Title: Bacillus subtilis lytB, Amidase enhancer

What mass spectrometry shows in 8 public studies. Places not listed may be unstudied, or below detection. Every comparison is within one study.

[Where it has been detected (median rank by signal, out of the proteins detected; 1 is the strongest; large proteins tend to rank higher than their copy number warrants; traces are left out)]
pellicle biofilm  #380 of 2500 (1 study)
cultured cells  #320 of 1700 (7 studies, 22 to 900)

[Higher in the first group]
Bacillus subtilis PY79 cells with stop codons in rsbRA and rsbS and deletion of other stressosome components | 3% ethanol (60 min) vs untreated, in rsbRA/rsbS stop-codon strain | 2.7× (n=3)
Bacillus subtilis 168 cells grown in LB | transition phase vs late exponential phase, wild type | 2.2× (n=4)
Bacillus subtilis 168 cells grown in LB | transition phase vs late exponential phase, ymcA deletion | 1.6× (n=4)

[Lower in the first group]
Bacillus subtilis strain 168 (KM0) cells grown in mineral salt medium | 75 g/L surfactin (10 min) vs untreated | 2.6× (n=3)
Bacillus subtilis 168 cells grown in LB | ymcA deletion vs wild type, late exponential phase | 3.3× (n=4)
pellicle biofilm of Bacillus subtilis NCIB 3610 | 20 h vs 8 h of biofilm growth | 48× (n=3)
pellicle biofilm of Bacillus subtilis NCIB 3610 | 32 h vs 8 h of biofilm growth | 26× (n=3)